# LOC103652726 – Benzoxazinone synthesis5 in Zea mays

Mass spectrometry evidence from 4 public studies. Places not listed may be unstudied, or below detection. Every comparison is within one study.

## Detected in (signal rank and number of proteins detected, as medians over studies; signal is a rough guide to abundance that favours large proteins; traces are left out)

leaf	no. 130 of 1500 (1 study)
root	no. 1500 of 2100 (3 studies, 260 to 2100)

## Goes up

PEG osmotic stress vs control in sensitive line, in leaves of popcorn maize seedlings of the osmotic-sensitive inbred line 1877-3: 2.6x (n=3)

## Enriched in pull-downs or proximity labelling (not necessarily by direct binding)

FEA3-TurboID pull-down vs non-transgenic pull-down, in streptavidin pull-downs from shoot apices of maize plants treated with biotin vs streptavidin pull-downs from shoot apices of maize non-transgenic plants treated with biotin: 3.7x (n=3)